Title: Mus musculus Rrad, GTP-binding protein RAD

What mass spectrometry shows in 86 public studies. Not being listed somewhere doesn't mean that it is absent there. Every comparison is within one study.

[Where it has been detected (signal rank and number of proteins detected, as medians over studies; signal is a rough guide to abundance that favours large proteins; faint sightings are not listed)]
  muscle stem cells	rank 590 of 6900 (1 study)
  left ventricle	rank 1200 of 4800 (5 studies, 980 to 1900)
  thoracic aorta	rank 1500 of 7900 (1 study)
  cardiac outflow tract	rank 1500 of 6200 (1 study)
  left atrium	rank 1500 of 5300 (2 studies, 940 to 2100)
  right atrium	rank 1600 of 5500 (2 studies, 920 to 2300)
  right ventricle	rank 1600 of 4900 (3 studies, 1000 to 2100)
  cardiomyocytes	rank 2200 of 5800 (2 studies, 1600 to 2800)
  heart	rank 1900 of 4200 (26 studies, middle half 1700 to 2200)
  glomerulus	rank 2500 of 6300 (1 study)
  soleus muscle	rank 2200 of 4800 (1 study)
  aortic root	rank 1600 of 2400 (1 study)
  heart left ventricle	rank 2300 of 4700 (2 studies, 2000 to 2500)
  aorta	rank 2400 of 4400 (3 studies, 2200 to 3000)
  natural killer cells	rank 2500 of 4600 (1 study)
  activated CD4+ T cells	rank 2500 of 4600 (2 studies, 2400 to 2700)
  skeletal muscle	rank 2400 of 3800 (1 study)
  naive CD4+ T cells	rank 2500 of 3800 (1 study)
  embryonic fibroblasts	rank 3600 of 6600 (6 studies, 3000 to 5600)
  kidney glomerulus	rank 4400 of 8800 (1 study)
  cytotoxic T cells	rank 4000 of 6800 (2 studies, 3900 to 4000)
  CD8+ T cells	rank 3700 of 5500 (2 studies, 3000 to 4300)
  CD4+ T cells	rank 4200 of 7100 (3 studies, 3700 to 5100)
  B cells	rank 4400 of 7500 (1 study)
  primary myoblasts	rank 4000 of 6000 (1 study)
  T cells	rank 4500 of 7400 (1 study)
  cultured microglia	rank 4400 of 7000 (1 study)
  spinal cord macrophages	rank 4900 of 8400 (1 study)
  ML-1 cells	rank 4600 of 7100 (1 study)
  γδT17 cells	rank 4200 of 6100 (1 study)
  glomeruli	rank 6000 of 9700 (1 study)

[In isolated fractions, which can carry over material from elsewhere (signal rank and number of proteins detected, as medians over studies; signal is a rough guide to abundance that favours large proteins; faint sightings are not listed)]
  heart, membranes	rank 650 of 2700 (1 study)
  heart left ventricle, soluble fraction	rank 1400 of 5500 (1 study)

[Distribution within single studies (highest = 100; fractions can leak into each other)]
  heart 100, spleen 16, lung 15, stomach 15, down to large intestine 10

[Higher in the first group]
  splenic follicular B cells from mice, sorted and activated in culture with anti-IgM and IL-4 for 24 h | Myc knockout vs control | 1.6x (n=3)
  whole aorta of Srf-floxed mice treated with tamoxifen | smooth muscle Srf knockout vs Cre-negative control | 1.6x (n=6)
  CD19+ B cells sorted from lymph nodes of adult C57BL/6 mice | LPS and IL-4 (24 h) vs naive | 1.7x (n=3)
  splenic CD23+ B cells from mice, purified and stimulated in vitro | TLR9 ligand added vs none, in wild-type B cells stimulated with anti-IgM and anti-CD40 | 2.7x (n=4)
  splenic CD23+ B cells from mice, purified and stimulated in vitro | TLR9 ligand added vs none, in Rock1 knockout B cells stimulated with anti-IgM and anti-CD40 | 2.3x (n=4)
  B cells purified from lymph nodes of adult C57BL/6 mice | anti-CD40 (40 h) vs naive | 1.7x (n=3)
  cytoplasmic fraction of bone marrow cells from INR leukemic mice co-cultured with bone marrow endothelial cells | Compound 27 Elovl1 inhibitor (5 days) vs vehicle | 2x (n=3)
  in vitro activated cytotoxic T lymphocytes from mouse, maintained in IL-2 | 4.5 h anti-CD3 restimulation vs IL-2 only, wild type | 1.9x (n=4)
  in vitro activated cytotoxic T lymphocytes from mouse, maintained in IL-2 | 4.5 h anti-CD3 restimulation vs IL-2 only, Usp30 knockout | 1.8x (n=4)
  mouse cytotoxic T lymphocytes (CD8+ effector T cells) expanded in culture | anti-CD3 restimulation (4.5 h) vs IL-2 maintained unstimulated, both untreated | 3.1x (n=4)
  mouse Hepa1-6 hepatoma cells | 6-AN/Cys@ZIF-8 (24 h) vs untreated | 2.9x (n=4)
  immortalized adult-derived mouse microglial (IMG) cells | Kdm5b knockout pool vs wild type | 2x (n=3)
  cultured primary mouse mast cells | IgE and IL-33 vs untreated | quantified only in IgE + IL-33 (n=4)
  cultured primary mouse mast cells | IL-4 and IL-33 vs untreated | quantified only in IL-4 + IL-33 (n=4)
  cultured primary mouse mast cells | IgE, IL-4 and IL-33 vs untreated | quantified only in IgE + IL-4 + IL-33 (n=4)
  pancreas of mice | cerulein-induced acute pancreatitis vs sham | quantified only in AP (n=6)
  spleen of C57BL/6J mice | 8 weeks vs 4 weeks of age | 1.5x (n=10)
  in vitro polarised CD4+ T cells from spleen and lymph nodes of mice | pathogenic Th2 (TSLP + anti-GITR) vs classical Th2 polarisation, in HDAC1 knockout cells | 1.8x (n=4)
  in vitro-expanded IL-17-producing γδ T cells from mouse lymph nodes | IL-1β and IL-23 (psoriatic) vs IL-7 alone (homeostatic) | 1.6x (n=12)

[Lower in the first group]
  B cells purified from lymph nodes of adult C57BL/6 mice | anti-IgM (40 h) vs naive | 2.9x (n=3)
  B cells purified from lymph nodes of adult C57BL/6 mice | anti-IgM + anti-CD40 + IL-4 (40 h) vs naive | 2.6x (n=3)
  B cells purified from lymph nodes of adult C57BL/6 mice | anti-IgM + IL-4 (40 h) vs naive | 4.3x (n=3)
  primary CD4+ T cells from mice transduced with an empty vector | CD3/CD28 activation for 48 h vs non-stimulated, empty vector | 1.7x (n=4)
  CD8+ T cells from wild-type mice | CD3/CD28 stimulation for 48 h vs not stimulated, Foxk1 knockout | 2.6x (n=4)
  in vitro activated cytotoxic T lymphocytes from mouse, maintained in IL-2 | cycloheximide vs none, during 4.5 h anti-CD3 restimulation, wild type | 2.4x (n=4)
  in vitro activated cytotoxic T lymphocytes from mouse, maintained in IL-2 | cycloheximide vs none, during 4.5 h anti-CD3 restimulation, Usp30 knockout | 1.9x (n=4)
  primary hepatocytes isolated from mouse liver, cultured | Lrrc58 siRNA B vs scramble siRNA | 1.3x (n=5)
  Lin-negative leukemia stem cells sorted from spleens of leukemic mice | Slc6a6 (TauT) knockout vs wild type | 2.7x (n=5)
  mouse mIMCD3 inner medullary collecting duct cells | Fbxw7 knockout vs wild type | 1.5x (n=6)
  subcutaneous white adipose tissue of male C57BL/6J mice | cold (5 °C) vs thermoneutral (30 °C), 3 weeks | 1.6x (n=5)

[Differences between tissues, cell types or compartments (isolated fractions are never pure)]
  Mus musculus | cTECs vs mTECs | 1.4x lower (n=3)
  Mus musculus | mesangial cells vs endothelial cells | quantified only in mesangial (n=5)

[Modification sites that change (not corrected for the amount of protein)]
  S26 phosphorylation (O88667): muscle bundles of mice | compound 258 (30 min) vs vehicle (30 min) | 3.5x higher (n=5)
  S26 phosphorylation (O88667): mouse NMuMG mammary epithelial cells stably expressing the indicated construct | Fgfr2 lacking exon 18 fused to Bicc1 vs full-length Fgfr2 fused to Bicc1 | 2.3x lower (n=3)
  S301 phosphorylation (O88667): mouse Ba/F3 pro-B cells expressing JAK2 | JAK2 V617F vs wild-type JAK2, both untreated | 2x lower (n=4)
  S301 phosphorylation (O88667): mouse Ba/F3 pro-B cells expressing JAK2 V617F | MEK inhibitor vs DMSO | 1.6x higher (n=4)